Title: Metabolites of beech wood blocks colonised by Exidia glandulosa at constant 15°C

Beech (Fagus sylvatica) wood blocks were sterilised and pre-colonised for eight weeks by Exidia glandulosa, a jelly fungus that tolerates stressful conditions and occurs in early decay communities on attached beech branches. The blocks were then incubated in the dark at a steady 15°C for eight weeks. Polar and fatty acid metabolites were extracted from chipped wood, derivatized by methoximation and silylation, and measured by GC-MS. Signals come from both the fungus and the wood it is decaying.

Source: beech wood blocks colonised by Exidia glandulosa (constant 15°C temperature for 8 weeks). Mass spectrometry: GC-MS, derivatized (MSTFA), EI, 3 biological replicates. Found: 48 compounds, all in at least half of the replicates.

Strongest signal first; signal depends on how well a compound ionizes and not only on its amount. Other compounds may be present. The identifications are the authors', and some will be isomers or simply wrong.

1. Neotrehalose
2. Xylitol
3. Glucose
4. Malic acid
5. Glycerophosphoric acid
6. Palmitic acid
7. Benzoic acid
8. Xylobiose
9. Syringic acid
10. Glyceric acid
11. Stearic acid
12. Glycolic acid
13. Erythronic acid-1,4-lactone
14. Behenic acid
15. Fumaric acid
16. Caproic acid
17. Phosphoric acid
18. Glycerol
19. 2,6-Dimethoxyhydroquinone
20. Threose
21. Citric acid
22. Protocatechuic acid
23. Sinapyl alcohol
24. Sorbitol
25. myo-Inositol
26. Erythritol
27. Guaiacylglycerol
28. Ribose
29. Galactose
30. 2-Oxobutanoic acid
31. Butyric acid
32. Glyceraldehyde
33. Linoleic acid; seen in 2 of 3
34. Heneicosanoic acid
35. Glucosone
36. Azelaic acid
37. Ethyl gallate
38. Erythrose
39. Benzaldehyde
40. Arachidic acid; seen in 2 of 3
41. Glucuronolactone
42. 1,2,4-Butanetriol; seen in 2 of 3
43. Nonanoic acid
44. Malonic acid
45. Erythronic acid; seen in 2 of 3
46. Levulinic acid
47. Prenol; seen in 2 of 3
48. Pimelic acid; seen in 2 of 3

Sugars and sugar alcohols lead the list, among them xylitol and the xylan-derived disaccharide xylobiose, which point to breakdown of hardwood hemicellulose. Lignin-related aromatics such as syringic acid, protocatechuic acid, sinapyl alcohol, guaiacylglycerol and 2,6-dimethoxyhydroquinone are also present. Saturated fatty acids from palmitic to behenic acid make up much of the lipid signal.